## Proteome of IL-2-maintained mouse cytotoxic T lymphocytes (rows 1–198 of 6750)

Mouse CD8+ T cells were activated in vitro and then kept in interleukin-2 for several days, so that they became effector cytotoxic T lymphocytes (CTLs). These are wild-type cells left without T-cell receptor restimulation. Whole-cell lysates were measured by label-free data-independent acquisition.

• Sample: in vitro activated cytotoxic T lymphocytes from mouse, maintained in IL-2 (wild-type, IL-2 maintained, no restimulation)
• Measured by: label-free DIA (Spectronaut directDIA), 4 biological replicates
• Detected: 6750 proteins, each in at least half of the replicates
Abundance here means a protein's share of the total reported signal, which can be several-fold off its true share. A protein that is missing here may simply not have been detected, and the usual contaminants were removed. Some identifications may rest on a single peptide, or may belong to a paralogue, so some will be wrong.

rank,gene_name,protein,abundance (ppm)
1,Actg1,"Actin, cytoplasmic 2",74000
2,H4c1,Histone H4,27000
3,H2bc7,Histone H2B type 1-F/J/L,26000
4,Gapdh,Glyceraldehyde-3-phosphate dehydrogenase,19000
5,H2ac4/H2ac6/H2ac7/…,Histone H2A type 1-B,18000
6,Vim,Vimentin,17000
7,Eef1a1,Elongation factor 1-alpha 1,15000
8,Eno1,Alpha-enolase,14000
9,Pkm,Pyruvate kinase PKM,13000
10,Gzmb,"Granzyme B(G,H)",13000
11,H3c1,Histone H3.1,12000
12,Tuba1b,Tubulin alpha-1B chain,11000
13,Hsp90ab1,Heat shock protein HSP 90-beta,11000
14,Lcp1,Plastin-2,9800
15,Pgk1,Phosphoglycerate kinase 1,9700
16,H1-3,Histone H1.3,9700
17,Ldha,L-lactate dehydrogenase A chain,8500
18,Aldoa,Fructose-bisphosphate aldolase A,8100
19,Ppia,Peptidyl-prolyl cis-trans isomerase A,7700
20,Tubb4b,Tubulin beta-4B chain,7500
21,Eef2,Elongation factor 2,7100
22,Hspa8,Heat shock cognate 71 kDa protein,5600
23,Pfn1,Profilin-1,5400
24,Myh9,Myosin-9,4400
25,Ncl,Nucleolin,4400
26,Cfl1,Cofilin-1,3900
27,Actb,"Actin, cytoplasmic 1",3900
28,Mbnl1,Muscleblind-like protein 1,3800
29,Lgals1,Galectin-1,3700
30,H1-5,Histone H1.5,3700
31,Tpi1,Triosephosphate isomerase,3600
32,Coro1a,Coronin-1A,3600
33,Eif4a1,Eukaryotic initiation factor 4A-I,3500
34,Hsp90aa1,Heat shock protein HSP 90-alpha,3400
35,Rps3,Small ribosomal subunit protein uS3,3300
36,Atp5f1b,"ATP synthase F(1) complex catalytic subunit beta, mitochondrial",3300
37,Pdia3,Protein disulfide-isomerase A3,3000
38,Anxa6,Annexin A6,3000
39,Rps27a,Ubiquitin-ribosomal protein eS31 fusion protein,2900
40,Hspa5,Endoplasmic reticulum chaperone BiP,2900
41,Npm1,Nucleophosmin,2800
42,Tkt,Transketolase,2800
43,Nme2,Nucleoside diphosphate kinase B,2700
44,Anxa2,Annexin A2,2700
45,Hsp90b1,Endoplasmin,2700
46,Tagln2,Transgelin-2,2700
47,Hnrnpu,Heterogeneous nuclear ribonucleoprotein U,2700
48,Pgam1,Phosphoglycerate mutase 1,2600
49,Rack1,Small ribosomal subunit protein RACK1,2600
50,Hnrnpa2b1,Heterogeneous nuclear ribonucleoproteins A2/B1,2400
51,Hnrnpk,Heterogeneous nuclear ribonucleoprotein K,2300
52,Fasn,Fatty acid synthase,2300
53,H1-4,Histone H1.4,2200
54,Atp5f1a,"ATP synthase F(1) complex subunit alpha, mitochondrial",2200
55,Rpl4,Large ribosomal subunit protein uL4,2200
56,Rps4x,Small ribosomal subunit protein eS4,2100
57,Rpsa,Small ribosomal subunit protein uS2,2000
58,Vcp,Transitional endoplasmic reticulum ATPase,2000
59,Eif5a,Eukaryotic translation initiation factor 5A-1,2000
60,Hnrnpa3,Heterogeneous nuclear ribonucleoprotein A3,2000
61,Rpl7,Large ribosomal subunit protein uL30,1900
62,Ikzf2,Zinc finger protein Helios,1900
63,Rpl6,Large ribosomal subunit protein eL6,1900
64,Slc25a5,ADP/ATP translocase 2,1900
65,Mdh2,"Malate dehydrogenase, mitochondrial",1900
66,Gzma,Granzyme A,1800
67,Rps18,Small ribosomal subunit protein uS13,1800
68,Rps2,Small ribosomal subunit protein uS5,1800
69,Ywhab,14-3-3 protein beta/alpha,1800
70,Ran,GTP-binding nuclear protein Ran,1800
71,Uba1,Ubiquitin-like modifier-activating enzyme 1,1800
72,Calr,Calreticulin,1800
73,Hspd1,"60 kDa heat shock protein, mitochondrial",1700
74,Ywhaz,14-3-3 protein zeta/delta,1700
75,Ptma,Prothymosin alpha,1700
76,Rps9,Small ribosomal subunit protein uS4,1700
77,Ahnak,AHNAK nucleoprotein,1700
78,Rps3a,Small ribosomal subunit protein eS1,1700
79,Eno2,Gamma-enolase,1700
80,Rplp0,Large ribosomal subunit protein uL10,1600
81,Arhgdia,Rho GDP-dissociation inhibitor 1,1600
82,Cct8,T-complex protein 1 subunit theta,1600
83,Pcna,Proliferating cell nuclear antigen,1600
84,Hspa9,"Stress-70 protein, mitochondrial",1600
85,Tmsb4x,Thymosin beta-4,1600
86,Cltc,Clathrin heavy chain 1,1600
87,Rpl7a,Large ribosomal subunit protein eL8,1600
88,Tln1,Talin-1,1600
89,Top2a,DNA topoisomerase 2-alpha,1600
90,Rdx,Radixin,1500
91,Gpi,Glucose-6-phosphate isomerase,1500
92,Prdx1,Peroxiredoxin-1,1500
93,Cct4,T-complex protein 1 subunit delta,1400
94,Eef1g,Elongation factor 1-gamma,1400
95,Mif,Macrophage migration inhibitory factor,1400
96,Thy1,Thy-1 membrane glycoprotein,1400
97,Rps16,Small ribosomal subunit protein uS9,1400
98,Rpl3,Large ribosomal subunit protein uL3,1400
99,Ywhae,14-3-3 protein epsilon,1400
100,Phgdh,D-3-phosphoglycerate dehydrogenase,1400
101,Rpl13,Large ribosomal subunit protein eL13,1400
102,Hnrnpm,Heterogeneous nuclear ribonucleoprotein M,1300
103,Plec,Plectin,1300
104,Cct3,T-complex protein 1 subunit gamma,1300
105,Msn,Moesin,1300
106,H1-2,Histone H1.2,1300
107,Eno3,Beta-enolase,1300
108,Tubb5,Tubulin beta-5 chain,1300
109,Rps8,Small ribosomal subunit protein eS8,1300
110,Vars1,Valine--tRNA ligase,1200
111,Pa2g4,Proliferation-associated protein 2G4,1200
112,Mybbp1a,Myb-binding protein 1A,1200
113,Pabpc1,Polyadenylate-binding protein 1,1200
114,Actn4,Alpha-actinin-4,1200
115,Eif3a,Eukaryotic translation initiation factor 3 subunit A,1200
116,Rpl27,Large ribosomal subunit protein eL27,1200
117,Macroh2a1,Core histone macro-H2A.1,1200
118,Hnrnpa1,Heterogeneous nuclear ribonucleoprotein A1,1200
119,Cct2,T-complex protein 1 subunit beta,1200
120,Ddx39a,ATP-dependent RNA helicase DDX39A,1200
121,Arhgdib,Rho GDP-dissociation inhibitor 2,1200
122,Rps7,Small ribosomal subunit protein eS7,1200
123,Rplp2,Large ribosomal subunit protein P2,1200
124,Pfkp,"ATP-dependent 6-phosphofructokinase, platelet type",1200
125,Actr3,Actin-related protein 3,1200
126,Hmgb2,High mobility group protein B2,1200
127,Tcp1,T-complex protein 1 subunit alpha,1100
128,H1-1,Histone H1.1,1100
129,Dars1,"Aspartate--tRNA ligase, cytoplasmic",1100
130,Rps11,Small ribosomal subunit protein uS17,1100
131,P4hb,Protein disulfide-isomerase,1100
132,Clic1,Chloride intracellular channel protein 1,1100
133,Ddx21,Nucleolar RNA helicase 2,1100
134,Tubb2a,Tubulin beta-2A chain,1100
135,Snd1,Staphylococcal nuclease domain-containing protein 1,1100
136,Lmnb1,Lamin-B1,1100
137,Rpl18,Large ribosomal subunit protein eL18,1100
138,Ddx5,Probable ATP-dependent RNA helicase DDX5,1100
139,Eif3e,Eukaryotic translation initiation factor 3 subunit E,1100
140,Rpl12,Large ribosomal subunit protein uL11,1100
141,Rps6,Small ribosomal subunit protein eS6,1100
142,Rps13,Small ribosomal subunit protein uS15,1100
143,Ptprc,Receptor-type tyrosine-protein phosphatase C,1100
144,Shmt2,"Serine hydroxymethyltransferase, mitochondrial",1000
145,Mki67,Proliferation marker protein Ki-67,1000
146,Atic,Bifunctional purine biosynthesis protein ATIC,1000
147,Cad,Multifunctional protein CAD,1000
148,Nipbl,Nipped-B-like protein,1000
149,Rpl23,Large ribosomal subunit protein uL14,1000
150,Cct6a,T-complex protein 1 subunit zeta,1000
151,Tpm3,Tropomyosin alpha-3 chain,990
152,Hspa4,Heat shock 70 kDa protein 4,990
153,Cct7,T-complex protein 1 subunit eta,990
154,Ddx17,Probable ATP-dependent RNA helicase DDX17,990
155,Rpl13a,Large ribosomal subunit protein uL13,980
156,Dync1h1,Cytoplasmic dynein 1 heavy chain 1,980
157,Got2,"Aspartate aminotransferase, mitochondrial",980
158,Hmgb1,High mobility group protein B1,970
159,Rps19,Small ribosomal subunit protein eS19,970
160,Rpl8,Large ribosomal subunit protein uL2,970
161,Rps10,Small ribosomal subunit protein eS10,970
162,Rps25,Small ribosomal subunit protein eS25,960
163,Cndp2,Cytosolic non-specific dipeptidase,950
164,Esyt1,Extended synaptotagmin-1,950
165,Hnrnpl,Heterogeneous nuclear ribonucleoprotein L,950
166,Ddx3x,ATP-dependent RNA helicase DDX3X,940
167,Itgal,Integrin alpha-L,940
168,Stip1,Stress-induced-phosphoprotein 1,940
169,Serbp1,SERPINE1 mRNA-binding protein 1,940
170,Hnrnph1,Heterogeneous nuclear ribonucleoprotein H,940
171,Ahcy,Adenosylhomocysteinase,940
172,Cct5,T-complex protein 1 subunit epsilon,930
173,Rpl5,Large ribosomal subunit protein uL18,920
174,Canx,Calnexin,910
175,Rpl10a,Large ribosomal subunit protein uL1,900
176,Sfpq,"Splicing factor, proline- and glutamine-rich",890
177,Gdi2,Rab GDP dissociation inhibitor beta,890
178,Wdr1,WD repeat-containing protein 1,890
179,Rps14,Small ribosomal subunit protein uS11,890
180,Rpl10,Large ribosomal subunit protein uL16,880
181,Rpl15,Large ribosomal subunit protein eL15,870
182,Pcbp2,Poly(rC)-binding protein 2,870
183,Rac1,Ras-related C3 botulinum toxin substrate 1,870
184,Rps12,Small ribosomal subunit protein eS12,860
185,Fermt3,Fermitin family homolog 3,860
186,Rpl11,Large ribosomal subunit protein uL5,860
187,Psme1,Proteasome activator complex subunit 1,860
188,Mcm3,DNA replication licensing factor MCM3,860
189,Txn,Thioredoxin,850
190,Capzb,F-actin-capping protein subunit beta,850
191,Cap1,Adenylyl cyclase-associated protein 1,850
192,Rpl30,Large ribosomal subunit protein eL30,850
193,Rps15a,Small ribosomal subunit protein uS8,850
194,Iqgap1,Ras GTPase-activating-like protein IQGAP1,840
195,Mcm5,DNA replication licensing factor MCM5,830
196,Prpf8,Pre-mRNA-processing-splicing factor 8,820
197,Hnrnpc,Heterogeneous nuclear ribonucleoproteins C1/C2,810
198,Rps5,Small ribosomal subunit protein uS7,810

Cytoskeletal proteins, histones and glycolytic enzymes rank highest, as expected for a proliferating lymphocyte. Granzyme B stands among the most abundant proteins, which reflects the cytotoxic granules that CTLs load for killing. The leukocyte actin-binding proteins plastin-2 and coronin-1A also rank high.